# Phospholipids and acylcarnitines in undifferentiated human induced pluripotent stem cells

Undifferentiated human induced pluripotent stem cells were sampled before being differentiated toward lung progenitor cells. The lines included a wild type and lines lacking surfactant protein B (SFTPB). A commercial targeted kit measured a fixed panel of phosphatidylcholines, lysophosphatidylcholines, sphingomyelins, carnitine and acylcarnitines by flow-injection tandem mass spectrometry.

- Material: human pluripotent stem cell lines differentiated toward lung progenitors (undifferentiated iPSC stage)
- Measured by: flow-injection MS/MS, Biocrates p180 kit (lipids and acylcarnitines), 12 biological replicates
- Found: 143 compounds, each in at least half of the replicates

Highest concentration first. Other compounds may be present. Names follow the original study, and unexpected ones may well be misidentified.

- PC 34:1
- PC 36:2
- PC 34:2
- PC 32:0
- PC 32:1
- PC 36:3
- SM 34:0;O2
- PC 36:1
- PC O-34:1
- PC 38:4
- PC 30:0
- PC 38:5
- PC 36:4
- SM 36:0;O2
- PC 38:3
- PC O-36:2
- PC O-36:1
- PC O-34:0
- PC O-32:1
- PC 34:3
- PC O-34:2
- PC O-36:3
- PC O-38:4
- PC O-38:5
- PC 36:5
- PC 32:2
- PC 38:6
- SM 42:0;O2
- PC O-38:3
- PC O-36:4
- SM 42:1;O2
- PC 40:5
- PC O-36:5
- PC O-38:6
- PC 40:6
- LPC 14:0
- PC 40:4
- PC O-38:2
- PC O-36:0
- SM 36:1;O2
- PC 36:0
- PC O-32:2
- SM 34:1;O2
- PC O-30:0
- PC O-34:3
- PC O-40:4
- SM 34:1;O3
- PC O-40:5
- PC 38:1
- PC O-38:1
- SM 32:1;O3
- Carnitine
- PC O-40:6
- LPC 16:0
- PC 34:4
- PC O-38:0
- PC 40:3
- PC O-42:0
- PC 26:0
- LPC 18:1
- PC O-40:3
- SM 40:2;O3
- PC 36:6
- PC 38:0
- PC 32:3
- PC 28:1
- LPC 18:0
- PC 42:5
- PC O-30:1
- PC O-40:2
- PC O-42:5
- CAR 16:0;OH
- PC 42:6
- PC O-40:1
- CAR 5:0;OH or CAR 4:0;DC;Me
- PC 40:2
- LPC 28:0
- PC 40:1
- LPC 28:1
- LPC 20:3
- SM 40:1;O3
- LPC 20:4
- PC O-42:1
- LPC 26:0
- LPC 18:2
- CAR 8:0
- CAR 5:0
- LPC 16:1
- CAR 5:1
- PC O-42:2
- PC O-42:3
- CAR 12:0
- PC 42:4
- SM 38:2;O2
- CAR 12:0;DC
- CAR 10:2
- CAR 5:0;DC;Me
- PC O-42:4
- LPC 24:0
- PC 30:2
- CAR 10:0
- PC O-44:5
- CAR 16:1;OH
- CAR 7:0;DC
- CAR 16:1
- LPC 26:1
- CAR 14:0
- PC O-44:6
- PC 42:2
- CAR 16:0
- CAR 16:2
- PC O-44:4
- LPC 17:0
- PC O-30:2
- CAR 18:1
- PC 42:0
- CAR 12:1
- CAR 14:1;OH
- CAR 16:2;OH
- CAR 5:0;DC or CAR 6:0;OH
- CAR 18:0
- CAR 18:1;OH
- PC 24:0
- PC O-44:3
- CAR 2:0
- CAR 10:1
- CAR 6:0 or CAR 4:1;DC
- PC 42:1
- CAR 9:0
- CAR 6:1
- SM 42:1;O3
- CAR 18:2
- CAR 3:0
- CAR 5:1;DC
- CAR 14:2;OH
- CAR 14:2
- CAR 14:1
- CAR 4:0
- CAR 3:0;O2 or CAR 4:0;O
- CAR 4:1
- CAR 3:0;OH
- CAR 3:1
- SM 44:0;O2

Diacyl phosphatidylcholines dominate, led by PC 34:1 and PC 36:2, the species typically carrying palmitate, oleate and linoleate. Ether-linked (O-) phosphatidylcholines make up much of the remaining upper ranks, and acylcarnitines sit near the bottom. The replicates are repeated differentiations of a few cell lines. Flow-injection measurement gives only summed compositions, so isomers are not resolved.